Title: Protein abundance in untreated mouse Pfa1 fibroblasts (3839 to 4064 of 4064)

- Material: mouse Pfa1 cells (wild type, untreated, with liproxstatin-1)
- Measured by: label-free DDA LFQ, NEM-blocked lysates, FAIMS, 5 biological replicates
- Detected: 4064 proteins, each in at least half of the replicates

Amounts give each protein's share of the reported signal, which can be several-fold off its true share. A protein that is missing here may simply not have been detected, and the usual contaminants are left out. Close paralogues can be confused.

Med20 [Q9R0X0]: 5.8 ppm, seen in 3 of 5; Sun2 [Q8BJS4]: 5.8 ppm, seen in 3 of 5; Smg1 [Q8BKX6]: 5.8 ppm, seen in 3 of 5; Hbs1l [Q69ZS7]: 5.8 ppm, seen in 3 of 5; Splicing factor C9orf78 homolog (Q3TQI7): 5.8 ppm, seen in 3 of 5; Flot1 [O08917]: 5.8 ppm, seen in 4 of 5; Babam2 [Q8K3W0]: 5.7 ppm, seen in 3 of 5; Epm2aip1 [Q8VEH5]: 5.7 ppm, seen in 3 of 5; Nme7 [Q9QXL8]: 5.7 ppm, seen in 4 of 5; Abi2 [P62484]: 5.7 ppm, seen in 3 of 5; Vwa8 [Q8CC88]: 5.7 ppm, seen in 4 of 5; Wdr11 [Q8K1X1]: 5.7 ppm, seen in 4 of 5.
Ppox [P51175]: 5.7 ppm, seen in 3 of 5; Cdca2 [Q14B71]: 5.7 ppm, seen in 3 of 5; Sde2 [Q8K1J5]: 5.7 ppm, seen in 3 of 5; Tent4b [Q68ED3]: 5.7 ppm, seen in 3 of 5; Ashwin (Q922M7): 5.7 ppm, seen in 3 of 5; Mrpl54 [Q9CPW3]: 5.7 ppm, seen in 3 of 5; Taf6 [Q62311]: 5.7 ppm, seen in 3 of 5; Tnip1 [Q9WUU8]: 5.6 ppm, seen in 3 of 5; Znf592 [Q8BHZ4]: 5.6 ppm, seen in 3 of 5; Pccb [Q99MN9]: 5.6 ppm, seen in 3 of 5; Usp34 [Q6ZQ93]: 5.6 ppm, seen in 3 of 5; Fbxo11 [Q7TPD1]: 5.6 ppm, seen in 3 of 5.
Ckap2l [Q7TS74]: 5.6 ppm, seen in 4 of 5; Nsl1 [Q8K305]: 5.6 ppm, seen in 3 of 5; Naip2 [Q9QUK4]: 5.6 ppm, seen in 3 of 5; Mttp [O08601]: 5.6 ppm, seen in 3 of 5; Med11 [Q9D8C6]: 5.6 ppm, seen in 3 of 5; Mcc [G3UW40]: 5.6 ppm, seen in 3 of 5; Dock5 [B2RY04]: 5.5 ppm, seen in 3 of 5; Apc [Q61315]: 5.5 ppm, seen in 3 of 5; Alkbh3 [Q8K1E6]: 5.5 ppm, seen in 3 of 5; Wdr76 [A6PWY4]: 5.5 ppm, seen in 3 of 5; Gnaq [P21279]: 5.5 ppm, seen in 3 of 5; Aebp2 [Q9Z248]: 5.5 ppm, seen in 4 of 5.
Usp38 [Q8BW70]: 5.5 ppm, seen in 3 of 5; Gpbp1 [Q6NXH3]: 5.5 ppm, seen in 3 of 5; Kdm4a [Q8BW72]: 5.5 ppm, seen in 4 of 5; Pcnt [P48725]: 5.5 ppm, seen in 3 of 5; Acap2 [Q6ZQK5]: 5.5 ppm, seen in 3 of 5; Cyth3 [O08967]: 5.5 ppm, seen in 3 of 5; Oxnad1 [Q8VE38]: 5.5 ppm, seen in 4 of 5; Ttc13 [E9Q723]: 5.5 ppm, seen in 3 of 5; Taf6l [Q8R2K4]: 5.4 ppm, seen in 3 of 5; Mrpl18 [Q9CQL5]: 5.4 ppm, seen in 3 of 5; Etv6 [P97360]: 5.4 ppm, seen in 3 of 5; Phf20l1 [Q8CCJ9]: 5.4 ppm, seen in 3 of 5.
Hmgcr [Q01237]: 5.4 ppm, seen in 3 of 5; Mical1 [Q8VDP3]: 5.4 ppm, seen in 4 of 5; Mllt11 [P97783]: 5.4 ppm, seen in 3 of 5; Ing3 [Q8VEK6]: 5.4 ppm, seen in 3 of 5; Rufy1 [Q8BIJ7]: 5.4 ppm, seen in 3 of 5; Ddx55 [Q6ZPL9]: 5.3 ppm, seen in 3 of 5; Znf277 [E9Q6D6]: 5.3 ppm, seen in 3 of 5; Mcm10 [Q0VBD2]: 5.3 ppm, seen in 3 of 5; Sac3d1 [A6H687]: 5.3 ppm, seen in 3 of 5; Tcf3 [P15806]: 5.3 ppm, seen in 3 of 5; Znhit2 [Q9QY66]: 5.3 ppm, seen in 3 of 5; Rgs10 [Q9CQE5]: 5.3 ppm, seen in 3 of 5.
Mrps24 [Q9CQV5]: 5.2 ppm, seen in 3 of 5; Slc25a17 [O70579]: 5.2 ppm, seen in 3 of 5; Trafd1 [Q3UDK1]: 5.2 ppm, seen in 3 of 5; Kif7 [B7ZNG0]: 5.2 ppm, seen in 3 of 5; Mtnd1 [P03888]: 5.2 ppm, seen in 3 of 5; Wipi1 [Q8R3E3]: 5.2 ppm, seen in 3 of 5; Elavl2/Elavl4 [Q60899]: 5.2 ppm, seen in 3 of 5; Ska3 [Q8C263]: 5.1 ppm, seen in 3 of 5; Pik3r4 [Q8VD65]: 5.1 ppm, seen in 4 of 5; Nde1 [Q9CZA6]: 5.1 ppm, seen in 3 of 5; Ears2 [Q9CXJ1]: 5.1 ppm, seen in 3 of 5; Sipa1l1 [Q8C0T5]: 5.1 ppm, seen in 3 of 5.
Asdurf [A0A494BB10]: 5.1 ppm, seen in 3 of 5; Plcd1 [Q8R3B1]: 5.1 ppm, seen in 3 of 5; Tns2 [Q8CGB6]: 5 ppm, seen in 3 of 5; Mcat [Q8R3F5]: 5 ppm, seen in 4 of 5; Anapc2 [Q8BZQ7]: 5 ppm, seen in 3 of 5; Numb [Q9QZS3]: 5 ppm, seen in 3 of 5; Vma12 [Q5SYH2]: 5 ppm, seen in 3 of 5; Lrrfip2 [Q91WK0]: 5 ppm, seen in 3 of 5; Col11a1 [Q61245]: 5 ppm, seen in 3 of 5; Guf1 [Q8C3X4]: 4.9 ppm, seen in 3 of 5; Smyd3 [Q9CWR2]: 4.9 ppm, seen in 3 of 5; Them6 [Q80ZW2]: 4.9 ppm, seen in 3 of 5.
Mospd2 [Q9CWP6]: 4.9 ppm, seen in 3 of 5; Aph1a [Q8BVF7]: 4.9 ppm, seen in 3 of 5; Pdk1 [Q8BFP9]: 4.8 ppm, seen in 3 of 5; Kdm3a [Q6PCM1]: 4.8 ppm, seen in 3 of 5; Pomk [Q3TUA9]: 4.8 ppm, seen in 3 of 5; Epn3 [Q91W69]: 4.8 ppm, seen in 3 of 5; Abhd17b [Q7M759]: 4.7 ppm, seen in 3 of 5; Fbxo30 [Q8BJL1]: 4.7 ppm, seen in 3 of 5; Fbxl12 [Q9EPX5]: 4.6 ppm, seen in 3 of 5; Tmem63a [Q91YT8]: 4.6 ppm, seen in 4 of 5; Sypl1 [D6RFU9]: 4.6 ppm, seen in 3 of 5; Fnbp4 [Q6ZQ03]: 4.6 ppm, seen in 3 of 5.
Syap1 [Q9D5V6]: 4.6 ppm, seen in 3 of 5; Zfyve16 [Q80U44]: 4.6 ppm, seen in 3 of 5; Pofut2 [Q8VHI3]: 4.6 ppm, seen in 3 of 5; Nsun6 [Q7TS68]: 4.5 ppm, seen in 3 of 5; Evi5 [P97366]: 4.5 ppm, seen in 4 of 5; Armh3 [Q6PD19]: 4.5 ppm, seen in 3 of 5; R3hdm2 [Q80TM6]: 4.5 ppm, seen in 3 of 5; Ppp1r12c [Q3UMT1]: 4.4 ppm, seen in 3 of 5; Polr3f [Q921X6]: 4.4 ppm, seen in 3 of 5; Txndc15 [Q6P6J9]: 4.4 ppm, seen in 3 of 5; Nsd3 [Q6P2L6]: 4.4 ppm, seen in 4 of 5; Atp6v0a2 [P15920]: 4.4 ppm, seen in 3 of 5.
Stxbp3 [Q60770]: 4.4 ppm, seen in 3 of 5; Ttf2 [Q5NC05]: 4.4 ppm, seen in 3 of 5; Tango6 [Q8C3S2]: 4.4 ppm, seen in 4 of 5; Tada1 [Q99LM9]: 4.4 ppm, seen in 3 of 5; Mrpl47 [Q8K2Y7]: 4.4 ppm, seen in 3 of 5; Srxn1 [Q9D975]: 4.4 ppm, seen in 3 of 5; Haus1 [Q8BHX1]: 4.3 ppm, seen in 3 of 5; Scoc [Q78YZ6]: 4.3 ppm, seen in 3 of 5; Gas2 [P11862]: 4.3 ppm, seen in 3 of 5; Ovca2 [Q9D7E3]: 4.3 ppm, seen in 3 of 5; Prr11 [Q8BHE0]: 4.3 ppm, seen in 3 of 5; Shroom1 [Q5SX79]: 4.3 ppm, seen in 3 of 5.
Map1a [Q9QYR6]: 4.3 ppm, seen in 3 of 5; Tada3 [Q8R0L9]: 4.2 ppm, seen in 3 of 5; Usp3 [Q91W36]: 4.2 ppm, seen in 3 of 5; Abtb2 [Q7TQI7]: 4.2 ppm, seen in 3 of 5; Gins3 [Q9CY94]: 4.2 ppm, seen in 3 of 5; Eml3 [Q8VC03]: 4.2 ppm, seen in 3 of 5; Arfip2 [Q8K221]: 4.1 ppm, seen in 3 of 5; Mrgbp [Q9DAT2]: 4.1 ppm, seen in 3 of 5; Samd4b [G5E8A7]: 4.1 ppm, seen in 3 of 5; Mycbp2 [Q7TPH6]: 4.1 ppm, seen in 4 of 5; Plekha5 [E9Q6H8]: 4.1 ppm, seen in 3 of 5; Tubgcp6 [G5E8P0]: 4.1 ppm, seen in 3 of 5.
Iqgap3 [F8VQ29]: 4.1 ppm, seen in 3 of 5; Mocs1 [Q5RKZ7]: 4.1 ppm, seen in 3 of 5; Abl2/Abl1 [Q4JIM5]: 4 ppm, seen in 3 of 5; Pef1 [Q8BFY6]: 4 ppm, seen in 3 of 5; Vipas39 [Q8BGQ1]: 4 ppm, seen in 3 of 5; Med12 [A2AGH6]: 3.9 ppm, seen in 3 of 5; Rassf1 [Q99MK9]: 3.9 ppm, seen in 3 of 5; Rapgef6 [Q5NCJ1]: 3.9 ppm, seen in 3 of 5; Timeless [Q9R1X4]: 3.9 ppm, seen in 3 of 5; Synpo [Q8CC35]: 3.9 ppm, seen in 4 of 5; Dapk3 [O54784]: 3.8 ppm, seen in 3 of 5; Pigg [D3Z3Y1]: 3.8 ppm, seen in 3 of 5.
Taf2 [Q8C176]: 3.8 ppm, seen in 3 of 5; Ift27 [Q9D0P8]: 3.8 ppm, seen in 3 of 5; Nfkb2 [Q9WTK5]: 3.8 ppm, seen in 3 of 5; Gnpat [P98192]: 3.8 ppm, seen in 3 of 5; Aagab [Q8R2R3]: 3.8 ppm, seen in 3 of 5; Fbxl18 [F8VQK6]: 3.7 ppm, seen in 3 of 5; Mtbp [Q8BJS8]: 3.7 ppm, seen in 3 of 5; Rbm12b1/Rbm12b2 [Q80YR9]: 3.7 ppm, seen in 3 of 5; Trappc6b [Q9D289]: 3.7 ppm, seen in 3 of 5; Klhdc10 [Q6PAR0]: 3.7 ppm, seen in 3 of 5; Adarb1 [Q91ZS8]: 3.6 ppm, seen in 3 of 5; Emsy [Q8BMB0]: 3.6 ppm, seen in 3 of 5.
Tmem126b [Q9D1R1]: 3.6 ppm, seen in 3 of 5; Rangrf [Q9JIB0]: 3.6 ppm, seen in 3 of 5; Arfgef1 [G3X9K3]: 3.5 ppm, seen in 3 of 5; Samd9l [Q69Z37]: 3.5 ppm, seen in 3 of 5; Ankrd52 [Q8BTI7]: 3.5 ppm, seen in 3 of 5; Septin5 [Q9Z2Q6]: 3.5 ppm, seen in 3 of 5; Abhd5 [Q9DBL9]: 3.5 ppm, seen in 3 of 5; Dnmt3a [O88508]: 3.4 ppm, seen in 3 of 5; Fnbp1l [Q8K012]: 3.4 ppm, seen in 3 of 5; Iqsec1 [Q8R0S2]: 3.4 ppm, seen in 4 of 5; Ambra1 [A2AH22]: 3.4 ppm, seen in 3 of 5; Mcu [Q3UMR5]: 3.4 ppm, seen in 3 of 5.
Sec62 [Q8BU14]: 3.3 ppm, seen in 3 of 5; Frs2 [Q8C180]: 3.3 ppm, seen in 3 of 5; Iba57 [Q8CAK1]: 3.3 ppm, seen in 3 of 5; Rad51ap1 [Q8C551]: 3.3 ppm, seen in 3 of 5; Cyp4f3 [Q99N16]: 3.3 ppm, seen in 3 of 5; Tbc1d9b [Q5SVR0]: 3.2 ppm, seen in 3 of 5; Ints15 [Q8BGA7]: 3.2 ppm, seen in 3 of 5; Slc30a6 [Q8BJM5]: 3.2 ppm, seen in 3 of 5; Habp4 [Q9JKS5]: 3.2 ppm, seen in 3 of 5; Paxip1 [Q6NZQ4]: 3.2 ppm, seen in 3 of 5; Mib1 [Q80SY4]: 3.1 ppm, seen in 3 of 5; Dpp7 [Q9ET22]: 3.1 ppm, seen in 3 of 5.
Mindy3 [Q9CV28]: 3.1 ppm, seen in 3 of 5; Leng8 [D3YWS8]: 3.1 ppm, seen in 3 of 5; Nhlrc3 [Q8CCH2]: 3 ppm, seen in 4 of 5; Pot1 [Q91WC1]: 3 ppm, seen in 3 of 5; Ints10 [Q8K2A7]: 3 ppm, seen in 3 of 5; Rpgrip1l [Q8CG73]: 2.9 ppm, seen in 3 of 5; Pdpk1 [Q9Z2A0]: 2.9 ppm, seen in 3 of 5; Ankrd10 [Q99LW0]: 2.9 ppm, seen in 3 of 5; Pip5k1a [P70182]: 2.9 ppm, seen in 3 of 5; Anapc5 [Q8BTZ4]: 2.7 ppm, seen in 3 of 5; Sorbs1 [Q62417]: 2.7 ppm, seen in 3 of 5; Aldh5a1 [Q8BWF0]: 2.7 ppm, seen in 3 of 5.
Usp32 [F8VPZ3]: 2.7 ppm, seen in 3 of 5; Ireb2 [Q811J3]: 2.6 ppm, seen in 3 of 5; Wdfy3 [Q6VNB8]: 2.6 ppm, seen in 3 of 5; Fbxl8 [Q8CIG9]: 2.6 ppm, seen in 3 of 5; Agap1 [Q8BXK8]: 2.5 ppm, seen in 3 of 5; Gpat4 [Q8K2C8]: 2.5 ppm, seen in 3 of 5; Bad [Q61337]: 2.5 ppm, seen in 3 of 5; Pgap1 [Q3UUQ7]: 2.4 ppm, seen in 3 of 5; Rufy2 [Q8R4C2]: 2.4 ppm, seen in 3 of 5; Tgfb1i1 [Q62219]: 2.4 ppm, seen in 3 of 5; Tecpr1 [Q80VP0]: 2.4 ppm, seen in 3 of 5; Ttc21b [Q0HA38]: 2.4 ppm, seen in 3 of 5.
Trim24 [Q64127]: 2.3 ppm, seen in 3 of 5; Gadd45b [P22339]: 2.3 ppm, seen in 3 of 5; Ubr7 [Q8BU04]: 2.2 ppm, seen in 3 of 5; Ints11 [Q9CWS4]: 2.2 ppm, seen in 3 of 5; Pusl1 [A2ADA5]: 2.1 ppm, seen in 3 of 5; UPF0415 protein C7orf25 homolog (Q91WD4): 2.1 ppm, seen in 3 of 5; Styk1 [Q6J9G1]: 2 ppm, seen in 3 of 5; Dgkd [E9PUQ8]: 2 ppm, seen in 3 of 5; Pex39 [Q9D727]: 2 ppm, seen in 3 of 5; Chd9 [Q8BYH8]: 2 ppm, seen in 3 of 5; Ogfod1 [Q3U0K8]: 1.9 ppm, seen in 3 of 5; Add3 [Q9QYB5]: 1.9 ppm, seen in 3 of 5.
Nudt16 [Q6P3D0]: 1.8 ppm, seen in 3 of 5; Flcn [Q8QZS3]: 1.7 ppm, seen in 3 of 5; Glb1 [P23780]: 1.7 ppm, seen in 3 of 5; Casp12 [O08736]: 1.7 ppm, seen in 3 of 5; Ring1 [O35730]: 1.6 ppm, seen in 3 of 5; Pnpla6 [Q3TRM4]: 1.6 ppm, seen in 3 of 5; Rps6kc1 [Q8BLK9]: 1.5 ppm, seen in 3 of 5; Simc1 [E9Q6E9]: 1.3 ppm, seen in 3 of 5; Dock1 [Q8BUR4]: 1.3 ppm, seen in 3 of 5; Nfatc1 [O88942]: 1.2 ppm, seen in 3 of 5.